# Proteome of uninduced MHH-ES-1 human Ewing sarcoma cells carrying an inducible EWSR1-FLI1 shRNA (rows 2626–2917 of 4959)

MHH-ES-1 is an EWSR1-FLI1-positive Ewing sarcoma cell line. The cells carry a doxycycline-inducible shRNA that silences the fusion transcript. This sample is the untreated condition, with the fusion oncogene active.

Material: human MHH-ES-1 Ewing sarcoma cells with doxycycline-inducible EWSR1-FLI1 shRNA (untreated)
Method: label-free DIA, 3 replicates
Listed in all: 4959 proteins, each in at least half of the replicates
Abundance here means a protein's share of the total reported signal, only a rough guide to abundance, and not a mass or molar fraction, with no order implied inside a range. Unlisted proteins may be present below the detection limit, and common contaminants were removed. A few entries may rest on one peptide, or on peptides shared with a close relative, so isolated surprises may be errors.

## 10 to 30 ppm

| Gene | Accession | Description |
| --- | --- | --- |
| AAK1 | Q2M2I8 | AP2-associated protein kinase 1 |
| AARSD1 | Q9BTE6 | Alanyl-tRNA editing protein Aarsd1 |
| ABHD10 | Q9NUJ1 | Palmitoyl-protein thioesterase ABHD10, mitochondrial |
| ACAD8 | Q9UKU7 | Isobutyryl-CoA dehydrogenase, mitochondrial |
| ACOX1 | Q15067 | Peroxisomal acyl-coenzyme A oxidase 1 |
| ACTR10 | Q9NZ32 | Actin-related protein 10 |
| ADAM10 | O14672 | Disintegrin and metalloproteinase domain-containing protein 10 |
| ADPGK | Q9BRR6 | ADP-dependent glucokinase |
| AFG2A | Q8NB90 | ATPase family gene 2 protein homolog A |
| AFG2B | Q9BVQ7 | ATPase family gene 2 protein homolog B |
| AGO2 | Q9UKV8 | Protein argonaute-2 |
| AK5 | Q9Y6K8 | Adenylate kinase isoenzyme 5 |
| ALDH6A1 | Q02252 | Methylmalonate-semialdehyde/malonate-semialdehyde dehydrogenase [acylating], mitochondrial |
| ANKRD17 | O75179 | Ankyrin repeat domain-containing protein 17 |
| ANKRD35 | Q8N283 | Ankyrin repeat domain-containing protein 35 |
| ANLN | Q9NQW6 | Anillin |
| AP2S1 | P53680 | AP-2 complex subunit sigma |
| AP3S1 | Q92572 | AP-3 complex subunit sigma-1 |
| APOO | Q9BUR5 | MICOS complex subunit MIC26 |
| ARHGAP18 | Q8N392 | Rho GTPase-activating protein 18 |
| ARL2 | P36404 | ADP-ribosylation factor-like protein 2 |
| ARMC1 | Q9NVT9 | Armadillo repeat-containing protein 1 |
| ARMC10 | Q8N2F6 | Armadillo repeat-containing protein 10 |
| ARPC5L | Q9BPX5 | Actin-related protein 2/3 complex subunit 5-like protein |
| ATAD1 | Q8NBU5 | Outer mitochondrial transmembrane helix translocase |
| ATAD3B | Q5T9A4 | ATPase family AAA domain-containing protein 3B |
| ATG4B | Q9Y4P1 | Cysteine protease ATG4B |
| ATP11C | Q8NB49 | Phospholipid-transporting ATPase IG |
| BDH1 | Q02338 | D-beta-hydroxybutyrate dehydrogenase, mitochondrial |
| BID | P55957 | BH3-interacting domain death agonist |
| BOLA2 | Q9H3K6 | BolA-like protein 2 |
| BPTF | Q12830 | Nucleosome-remodeling factor subunit BPTF |
| BTAF1 | O14981 | TATA-binding protein-associated factor 172 |
| BUD31 | P41223 | Protein BUD31 homolog |
| C11orf98 | E9PRG8 | Uncharacterized protein C11orf98 |
| C8orf33 | Q9H7E9 | UPF0488 protein C8orf33 |
| CASP8 | Q14790 | Caspase-8 |
| CBL | P22681 | E3 ubiquitin-protein ligase CBL |
| CDK5 | Q00535 | Cyclin-dependent kinase 5 |
| CDKN2AIP | Q9NXV6 | CDKN2A-interacting protein |
| CDS2 | O95674 | Phosphatidate cytidylyltransferase 2 |
| CEP152 | O94986 | Centrosomal protein of 152 kDa |
| CEP290 | O15078 | Centrosomal protein of 290 kDa |
| CEPT1 | Q9Y6K0 | Choline/ethanolaminephosphotransferase 1 |
| CERS2 | Q96G23 | Ceramide synthase 2 |
| CFDP1 | Q9UEE9 | Craniofacial development protein 1 |
| CGN | Q9P2M7 | Cingulin |
| CHAF1B | Q13112 | Chromatin assembly factor 1 subunit B |
| CISD2 | Q8N5K1 | CDGSH iron-sulfur domain-containing protein 2 |
| CMTR1 | Q8N1G2 | Cap-specific mRNA (nucleoside-2'-O-)-methyltransferase 1 |
| CNOT3 | O75175 | CCR4-NOT transcription complex subunit 3 |
| CNOT9 | Q92600 | CCR4-NOT transcription complex subunit 9 |
| COBLL1 | Q53SF7 | Cordon-bleu protein-like 1 |
| COIL | P38432 | Coilin |
| COL6A3 | P12111 | Collagen alpha-3(VI) chain |
| COTL1 | Q14019 | Coactosin-like protein |
| COX7A2 | P14406 | Cytochrome c oxidase subunit 7A2, mitochondrial |
| CRYAB | P02511 | Alpha-crystallin B chain |
| CRYZL1 | O95825 | Quinone oxidoreductase-like protein 1 |
| CSNK2A1 | P68400 | Casein kinase II subunit alpha |
| CTBP1 | Q13363 | C-terminal-binding protein 1 |
| CTDSPL2 | Q05D32 | CTD small phosphatase-like protein 2 |
| CTSA | P10619 | Lysosomal protective protein |
| CUL4A | Q13619 | Cullin-4A |
| CWC25 | Q9NXE8 | Pre-mRNA-splicing factor CWC25 homolog |
| CXADR | P78310 | Coxsackievirus and adenovirus receptor |
| DCAF1 | Q9Y4B6 | DDB1- and CUL4-associated factor 1 |
| DLC1 | Q96QB1 | Rho GTPase-activating protein 7 |
| DNAH9 | Q9NYC9 | Dynein axonemal heavy chain 9 |
| DNAJB6 | O75190 | DnaJ homolog subfamily B member 6 |
| DPF2 | Q92785 | Zinc finger protein ubi-d4 |
| DPM1 | O60762 | Dolichol-phosphate mannosyltransferase subunit 1 |
| DR1 | Q01658 | Protein Dr1 |
| DUOX1 | Q9NRD9 | Dual oxidase 1 |
| DUS3L | Q96G46 | tRNA-dihydrouridine(47) synthase [NAD(P)(+)]-like |
| ECI2 | O75521 | Enoyl-CoA delta isomerase 2 |
| EI24 | O14681 | Etoposide-induced protein 2.4 homolog |
| ELOA | Q14241 | Elongin-A |
| EMC2 | Q15006 | ER membrane protein complex subunit 2 |
| EPHA2 | P29317 | Ephrin type-A receptor 2 |
| EPPK1 | P58107 | Epiplakin |
| EPS8 | Q12929 | Epidermal growth factor receptor kinase substrate 8 |
| ERBIN | Q96RT1 | Erbin |
| ERO1A | Q96HE7 | ERO1-like protein alpha |
| EXD2 | Q9NVH0 | Exonuclease 3'-5' domain-containing protein 2 |
| EXOC2 | Q96KP1 | Exocyst complex component 2 |
| FAM162A | Q96A26 | Protein FAM162A |
| FASTKD2 | Q9NYY8 | FAST kinase domain-containing protein 2, mitochondrial |
| FDXR | P22570 | NADPH:adrenodoxin oxidoreductase, mitochondrial |
| FERMT3 | Q86UX7 | Fermitin family homolog 3 |
| FIP1L1 | Q6UN15 | Pre-mRNA 3'-end-processing factor FIP1 |
| FLOT1 | O75955 | Flotillin-1 |
| FNTB | P49356 | Protein farnesyltransferase subunit beta |
| FOXRED1 | Q96CU9 | FAD-dependent oxidoreductase domain-containing protein 1 |
| FTO | Q9C0B1 | Alpha-ketoglutarate-dependent dioxygenase FTO |
| GALE | Q14376 | UDP-glucose 4-epimerase |
| GALM | Q96C23 | Galactose mutarotase |
| GET4 | Q7L5D6 | Golgi to ER traffic protein 4 homolog |
| GGA2 | Q9UJY4 | ADP-ribosylation factor-binding protein GGA2 |
| GGCX | P38435 | Vitamin K-dependent gamma-carboxylase |
| GGPS1 | O95749 | Geranylgeranyl pyrophosphate synthase |
| GIPC1 | O14908 | PDZ domain-containing protein GIPC1 |
| GLMN | Q92990 | Glomulin |
| GMDS | O60547 | GDP-mannose 4,6 dehydratase |
| GNAI1 | P63096 | Guanine nucleotide-binding protein G(i) subunit alpha-1 |
| GPAM | Q9HCL2 | Glycerol-3-phosphate acyltransferase 1, mitochondrial |
| GPX8 | Q8TED1 | Probable glutathione peroxidase 8 |
| GRK2 | P25098 | Beta-adrenergic receptor kinase 1 |
| GSPT2 | Q8IYD1 | Eukaryotic peptide chain release factor GTP-binding subunit ERF3B |
| GTF3C5 | Q9Y5Q8 | General transcription factor 3C polypeptide 5 |
| HAS1 | Q92839 | Hyaluronan synthase 1 |
| HERC5 | Q9UII4 | E3 ISG15--protein ligase HERC5 |
| HEXA | P06865 | Beta-hexosaminidase subunit alpha |
| HEXIM1 | O94992 | Protein HEXIM1 |
| HIKESHI | Q53FT3 | Protein Hikeshi |
| HINT1 | P49773 | Adenosine 5'-monophosphoramidase HINT1 |
| HMGCL | P35914 | Hydroxymethylglutaryl-CoA lyase, mitochondrial |
| HOMER3 | Q9NSC5 | Homer protein homolog 3 |
| HSPA6 | P17066 | Heat shock 70 kDa protein 6 |
| HYPK | Q9NX55 | Huntingtin-interacting protein K |
| IDH3G | P51553 | Isocitrate dehydrogenase [NAD] subunit gamma, mitochondrial |
| IFIT2 | P09913 | Interferon-induced protein with tetratricopeptide repeats 2 |
| IFT88 | Q13099 | Intraflagellar transport protein 88 homolog |
| INTS7 | Q9NVH2 | Integrator complex subunit 7 |
| IQGAP3 | Q86VI3 | Ras GTPase-activating-like protein IQGAP3 |
| IRAK4 | Q9NWZ3 | Interleukin-1 receptor-associated kinase 4 |
| IRF6 | O14896 | Interferon regulatory factor 6 |
| JPT2 | Q9H910 | Jupiter microtubule associated homolog 2 |
| JUP | P14923 | Junction plakoglobin |
| KDM3B | Q7LBC6 | Lysine-specific demethylase 3B |
| KIF3A | Q9Y496 | Kinesin-like protein KIF3A |
| KRI1 | Q8N9T8 | Protein KRI1 homolog |
| LAMP2 | P13473 | Lysosome-associated membrane glycoprotein 2 |
| LAMTOR1 | Q6IAA8 | Ragulator complex protein LAMTOR1 |
| LCMT1 | Q9UIC8 | Leucine carboxyl methyltransferase 1 |
| LPCAT1 | Q8NF37 | Lysophosphatidylcholine acyltransferase 1 |
| LPP | Q93052 | Lipoma-preferred partner |
| LRRC41 | Q15345 | Leucine-rich repeat-containing protein 41 |
| LSM12 | Q3MHD2 | Protein LSM12 |
| MAP2K4 | P45985 | Dual specificity mitogen-activated protein kinase kinase 4 |
| MAPK14 | Q16539 | Mitogen-activated protein kinase 14 |
| MAPK3 | P27361 | Mitogen-activated protein kinase 3 |
| MCU | Q8NE86 | Calcium uniporter protein, mitochondrial |
| MGA | Q8IWI9 | MAX gene-associated protein |
| MICALL2 | Q8IY33 | MICAL-like protein 2 |
| MRPL17 | Q9NRX2 | Large ribosomal subunit protein bL17m |
| MRPL43 | Q8N983 | Large ribosomal subunit protein mL43 |
| MRPL47 | Q9HD33 | Large ribosomal subunit protein uL29m |
| MRPS18B | Q9Y676 | Small ribosomal subunit protein mS40 |
| MRPS23 | Q9Y3D9 | Small ribosomal subunit protein mS23 |
| MRPS35 | P82673 | Small ribosomal subunit protein mS35 |
| MT-ATP8 | P03928 | ATP synthase F(0) complex subunit 8 |
| MTPAP | Q9NVV4 | Poly(A) RNA polymerase, mitochondrial |
| MVK | Q03426 | Mevalonate kinase |
| MXRA7 | P84157 | Matrix-remodeling-associated protein 7 |
| MYL1 | P05976 | Myosin light chain 1/3, skeletal muscle isoform |
| NCOA7 | Q8NI08 | Nuclear receptor coactivator 7 |
| NDRG3 | Q9UGV2 | Protein NDRG3 |
| NDUFB8 | O95169 | NADH dehydrogenase [ubiquinone] 1 beta subcomplex subunit 8, mitochondrial |
| NEDD1 | Q8NHV4 | Protein NEDD1 |
| NELFCD | Q8IXH7 | Negative elongation factor C/D |
| NEO1 | Q92859 | Neogenin |
| NFIC | P08651 | Nuclear factor 1 C-type |
| NGFR | P08138 | Tumor necrosis factor receptor superfamily member 16 |
| NHEJ1 | Q9H9Q4 | Non-homologous end-joining factor 1 |
| NIPBL | Q6KC79 | Nipped-B-like protein |
| NOL10 | Q9BSC4 | Nucleolar protein 10 |
| NOP10 | Q9NPE3 | H/ACA ribonucleoprotein complex subunit 3 |
| NRBP1 | Q9UHY1 | Nuclear receptor-binding protein |
| NSD3 | Q9BZ95 | Histone-lysine N-methyltransferase NSD3 |
| NUDCD3 | Q8IVD9 | NudC domain-containing protein 3 |
| NUDT2 | P50583 | Bis(5'-nucleosyl)-tetraphosphatase [asymmetrical] |
| NUTF2 | P61970 | Nuclear transport factor 2 |
| OPLAH | O14841 | 5-oxoprolinase |
| ORC2 | Q13416 | Origin recognition complex subunit 2 |
| PAK1IP1 | Q9NWT1 | p21-activated protein kinase-interacting protein 1 |
| PAK4 | O96013 | Serine/threonine-protein kinase PAK 4 |
| PARVA | Q9NVD7 | Alpha-parvin |
| PATL1 | Q86TB9 | Protein PAT1 homolog 1 |
| PDE4DIP | Q5VU43 | Myomegalin |
| PDPR | Q8NCN5 | Pyruvate dehydrogenase phosphatase regulatory subunit, mitochondrial |
| PDXDC1 | Q6P996 | Pyridoxal-dependent decarboxylase domain-containing protein 1 |
| PEF1 | Q9UBV8 | Peflin |
| PELO | Q9BRX2 | Protein pelota homolog |
| PFDN2 | Q9UHV9 | Prefoldin subunit 2 |
| PHC2 | Q8IXK0 | Polyhomeotic-like protein 2 |
| PHF14 | O94880 | PHD finger protein 14 |
| PHLDB1 | Q86UU1 | Pleckstrin homology-like domain family B member 1 |
| PIK3R4 | Q99570 | Phosphoinositide 3-kinase regulatory subunit 4 |
| PIP4K2C | Q8TBX8 | Phosphatidylinositol 5-phosphate 4-kinase type-2 gamma |
| PKN1 | Q16512 | Serine/threonine-protein kinase N1 |
| PLK1 | P53350 | Serine/threonine-protein kinase PLK1 |
| PLP2 | Q04941 | Proteolipid protein 2 |
| POLB | P06746 | DNA polymerase beta |
| POLR3B | Q9NW08 | DNA-directed RNA polymerase III subunit RPC2 |
| POLRMT | O00411 | DNA-directed RNA polymerase, mitochondrial |
| PPP3CA | Q08209 | Protein phosphatase 3 catalytic subunit alpha |
| PPP3R1 | P63098 | Calcineurin subunit B type 1 |
| PPP4R3A | Q6IN85 | Serine/threonine-protein phosphatase 4 regulatory subunit 3A |
| PRC1 | O43663 | Protein regulator of cytokinesis 1 |
| PRIM1 | P49642 | DNA primase small subunit |
| PRKAA1 | Q13131 | 5'-AMP-activated protein kinase catalytic subunit alpha-1 |
| PRKRA | O75569 | Interferon-inducible double-stranded RNA-dependent protein kinase activator A |
| PRPF38A | Q8NAV1 | Pre-mRNA-splicing factor 38A |
| PSMF1 | Q92530 | Proteasome inhibitor PI31 subunit |
| PSMG1 | O95456 | Proteasome assembly chaperone 1 |
| PTDSS1 | P48651 | Phosphatidylserine synthase 1 |
| PTGIS | Q16647 | Prostacyclin synthase |
| PYCR2 | Q96C36 | Pyrroline-5-carboxylate reductase 2 |
| QTRT2 | Q9H974 | Queuine tRNA-ribosyltransferase accessory subunit 2 |
| RAB34 | Q9BZG1 | Ras-related protein Rab-34 |
| RAB43 | Q86YS6 | Ras-related protein Rab-43 |
| RAB5B | P61020 | Ras-related protein Rab-5B |
| RABGAP1L | Q5R372 | Rab GTPase-activating protein 1-like |
| RABGGTB | P53611 | Geranylgeranyl transferase type-2 subunit beta |
| RALBP1 | Q15311 | RalA-binding protein 1 |
| RANBP9 | Q96S59 | Ran-binding protein 9 |
| RBM42 | Q9BTD8 | RNA-binding protein 42 |
| RBP1 | P09455 | Retinol-binding protein 1 |
| RHEB | Q15382 | GTP-binding protein Rheb |
| RHOC | P08134 | Rho-related GTP-binding protein RhoC |
| RIC1 | Q4ADV7 | Guanine nucleotide exchange factor subunit RIC1 |
| RING1 | Q06587 | E3 ubiquitin-protein ligase RING1 |
| RIOK1 | Q9BRS2 | Serine/threonine-protein kinase RIO1 |
| RPE65 | Q16518 | Retinoid isomerohydrolase |
| RPP30 | P78346 | Ribonuclease P protein subunit p30 |
| RPS19BP1 | Q86WX3 | Active regulator of SIRT1 |
| S100A10 | P60903 | Protein S100-A10 |
| SAR1B | Q9Y6B6 | Small COPII coat GTPase SAR1B |
| SCN7A | Q01118 | Sodium channel protein type 7 subunit alpha |
| SDAD1 | Q9NVU7 | Protein SDA1 homolog |
| SDC2 | P34741 | Syndecan-2 |
| SEC24A | O95486 | Protein transport protein Sec24A |
| SEPHS1 | P49903 | Selenide, water dikinase 1 |
| SEPTIN5 | Q99719 | Septin-5 |
| SERPINB6 | P35237 | Serpin B6 |
| SHPK | Q9UHJ6 | Sedoheptulokinase |
| SIGMAR1 | Q99720 | Sigma non-opioid intracellular receptor 1 |
| SLC5A6 | Q9Y289 | Sodium-dependent multivitamin transporter |
| SLTM | Q9NWH9 | SAFB-like transcription modulator |
| SMC5 | Q8IY18 | Structural maintenance of chromosomes protein 5 |
| SNX17 | Q15036 | Sorting nexin-17 |
| SQLE | Q14534 | Squalene monooxygenase |
| SQOR | Q9Y6N5 | Sulfide:quinone oxidoreductase, mitochondrial |
| SQSTM1 | Q13501 | Sequestosome-1 |
| SSU72 | Q9NP77 | RNA polymerase II subunit A C-terminal domain phosphatase SSU72 |
| STK26 | Q9P289 | Serine/threonine-protein kinase 26 |
| STT3B | Q8TCJ2 | Dolichyl-diphosphooligosaccharide--protein glycosyltransferase subunit STT3B |
| STX6 | O43752 | Syntaxin-6 |
| SVIL | O95425 | Supervillin |
| SYNJ2 | O15056 | Synaptojanin-2 |
| TAF1A | Q15573 | TATA box-binding protein-associated factor RNA polymerase I subunit A |
| TAP2 | Q03519 | Antigen peptide transporter 2 |
| TAPBP | O15533 | Tapasin |
| TBR1 | Q16650 | T-box brain protein 1 |
| THYN1 | Q9P016 | Thymocyte nuclear protein 1 |
| TIGAR | Q9NQ88 | Fructose-2,6-bisphosphatase TIGAR |
| TKFC | Q3LXA3 | Triokinase/FMN cyclase |
| TMED4 | Q7Z7H5 | Transmembrane emp24 domain-containing protein 4 |
| TMEM30A | Q9NV96 | Cell cycle control protein 50A |
| TMTC3 | Q6ZXV5 | Protein O-mannosyl-transferase TMTC3 |
| TOMM5 | Q8N4H5 | Mitochondrial import receptor subunit TOM5 homolog |
| TP53RK | Q96S44 | EKC/KEOPS complex subunit TP53RK |
| TRAPPC3 | O43617 | Trafficking protein particle complex subunit 3 |
| TSC2 | P49815 | Tuberin |
| TTC1 | Q99614 | Tetratricopeptide repeat protein 1 |
| TUBGCP2 | Q9BSJ2 | Gamma-tubulin complex component 2 |
| TXNL4A | P83876 | Thioredoxin-like protein 4A |
| UBE2S | Q16763 | Ubiquitin-conjugating enzyme E2 S |
| UFC1 | Q9Y3C8 | Ubiquitin-fold modifier-conjugating enzyme 1 |
| UIMC1 | Q96RL1 | BRCA1-A complex subunit RAP80 |
| UTP15 | Q8TED0 | U3 small nucleolar RNA-associated protein 15 homolog |
| VCPIP1 | Q96JH7 | Deubiquitinating protein VCPIP1 |
| VHL | P40337 | von Hippel-Lindau disease tumor suppressor |
| VIL1 | P09327 | Villin-1 |
| VPS16 | Q9H269 | Vacuolar protein sorting-associated protein 16 homolog |
| VPS33A | Q96AX1 | Vacuolar protein sorting-associated protein 33A |
| WAS | P42768 | Actin nucleation-promoting factor WAS |
| WDHD1 | O75717 | WD repeat and HMG-box DNA-binding protein 1 |
| WDR45 | Q9Y484 | WD repeat domain phosphoinositide-interacting protein 4 |
| WDR75 | Q8IWA0 | WD repeat-containing protein 75 |
| WLS | Q5T9L3 | Protein wntless homolog |
| XPO4 | Q9C0E2 | Exportin-4 |
| YTHDC2 | Q9H6S0 | 3'-5' RNA helicase YTHDC2 |
| YTHDF3 | Q7Z739 | YTH domain-containing family protein 3 |
| ZC3H7B | Q9UGR2 | Zinc finger CCCH domain-containing protein 7B |
| ZC3HC1 | Q86WB0 | Zinc finger C3HC-type protein 1 |
| ZCCHC3 | Q9NUD5 | Zinc finger CCHC domain-containing protein 3 |
| ZFP91 | Q96JP5 | E3 ubiquitin-protein ligase ZFP91 |
| ZFYVE1 | Q9HBF4 | Zinc finger FYVE domain-containing protein 1 |
| ZMYM3 | Q14202 | Zinc finger MYM-type protein 3 |
| ZMYM4 | Q5VZL5 | Zinc finger MYM-type protein 4 |